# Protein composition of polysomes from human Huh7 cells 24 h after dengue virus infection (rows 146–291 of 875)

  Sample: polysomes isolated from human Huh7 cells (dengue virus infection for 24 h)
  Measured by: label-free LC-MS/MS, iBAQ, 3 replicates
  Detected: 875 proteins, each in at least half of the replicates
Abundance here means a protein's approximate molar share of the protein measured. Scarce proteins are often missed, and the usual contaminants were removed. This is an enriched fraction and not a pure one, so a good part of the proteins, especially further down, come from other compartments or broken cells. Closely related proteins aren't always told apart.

146. HP1BP3	0.035%
147. ERH	0.034%
148. SRP14	0.034%
149. SNRPD2	0.034%
150. SRP9	0.032%
151. H2AC7/H2AC14/H2AC12/…	0.032%
152. TOP1	0.032%
153. LUC7L2/FMC1	0.031%
154. TUBB8	0.031%
155. RBM39	0.03%
156. C11orf98	0.03%
157. H1-2	0.029%
158. TPD52L2	0.029%, detected in 2 of 3
159. RPS27L	0.028%, detected in 2 of 3
160. SRSF5	0.028%
161. KARS1	0.028%
162. MYO1B	0.028%
163. PHB1	0.027%
164. U2AF2	0.026%
165. HNRNPA1/HNRNPA1L2	0.026%
166. RPN2	0.025%
167. VIL1	0.025%
168. SLC25A6	0.025%
169. SRSF1	0.025%
170. UBTF	0.025%
171. PA2G4	0.025%
172. PHB2	0.024%
173. AIMP1	0.024%
174. SNRPE	0.024%
175. EIF6	0.024%
176. HNRNPU	0.024%
177. ZC3HAV1	0.024%
178. SNRPF	0.023%
179. HNRNPL	0.023%
180. SUB1	0.023%
181. PGRMC2	0.023%, detected in 2 of 3
182. AIMP2	0.023%
183. UPF1	0.023%
184. NPM3	0.023%
185. HNRNPR	0.022%
186. CDK1	0.022%
187. EBP	0.022%
188. IGF2BP3	0.022%
189. COPE	0.022%
190. ACTG1	0.022%
191. RPN1	0.021%
192. ATAD3A	0.021%
193. LARP1	0.021%
194. SND1	0.02%
195. HNRNPD	0.02%
196. SRSF2	0.02%
197. HACD3	0.019%
198. PPIG	0.018%
199. SSRP1	0.018%
200. SRSF11	0.018%
201. FBL	0.018%
202. ETFB	0.018%
203. ELAVL1	0.018%
204. LYAR	0.018%
205. NOP58	0.018%
206. SPP1	0.017%, detected in 2 of 3
207. CCDC86	0.017%
208. EPRS1	0.017%
209. ASPH	0.017%
210. RRS1	0.017%
211. CENPV	0.017%
212. GAR1	0.016%
213. SRSF7	0.016%
214. ABCD3	0.016%
215. PUF60	0.016%
216. YBX3	0.016%
217. RRP1B	0.015%
218. HIGD1A/CLEC11A	0.015%
219. NHP2	0.015%
220. CSNK2A1/CSNK2A3	0.015%
221. THRAP3	0.015%
222. SNRPB/SNRPN	0.015%
223. LRRC59	0.015%
224. DDOST	0.014%
225. RBM14	0.014%
226. DHCR7	0.014%
227. COPA	0.014%
228. DDX18	0.014%
229. RBM34	0.014%
230. STOM	0.014%
231. CDC5L	0.014%
232. DNAJB2/ATP5F1A	0.014%
233. SUPT16H	0.013%
234. HSPA1B/HSPA1A	0.013%
235. NOP16	0.013%
236. FN1	0.013%
237. SNU13	0.013%
238. TUBB6	0.013%
239. RPF2	0.013%
240. CSNK2B	0.013%
241. SRSF6	0.013%
242. MOV10	0.013%
243. ATP2A2	0.012%
244. GNL3	0.012%
245. SERPINH1	0.012%
246. COPB2	0.012%
247. GPATCH4	0.012%
248. MYBBP1A	0.012%
249. HNRNPAB	0.012%
250. GAA	0.012%, detected in 2 of 3
251. PCBP1	0.012%
252. MCM2	0.012%
253. H1-1	0.012%
254. GRWD1	0.012%
255. RBM4/RBM4B	0.011%
256. MYO1C	0.011%
257. RNPS1	0.011%
258. NMNAT1	0.011%
259. GET3	0.011%, detected in 2 of 3
260. NOL6	0.011%
261. HNRNPH1	0.011%
262. PEG10	0.011%
263. SLC25A5	0.011%
264. CKAP4	0.011%
265. MTDH	0.01%
266. PWP1	0.01%
267. PARP1	0.01%
268. EXOSC8	0.01%
269. VDAC3	0.01%
270. RRP1/MARS1	0.01%
271. FXR2	0.0098%
272. TECR	0.0098%
273. PCBP2	0.0097%
274. CORO1C	0.0096%
275. FARSB	0.0096%
276. HNRNPUL1	0.0095%
277. QARS1	0.0095%
278. ANXA2/ANXA2P2	0.0094%
279. PPAN	0.0094%
280. TMPO	0.0094%
281. SSB	0.0094%
282. EXOSC3	0.0093%
283. EXOSC6	0.0091%
284. KTN1	0.0091%
285. MYH10	0.0091%
286. PPP1CA	0.0089%
287. SLC25A13	0.0088%
288. SNRNP40	0.0087%
289. ERLIN2	0.0087%
290. HDLBP	0.0086%
291. VDAC1	0.0084%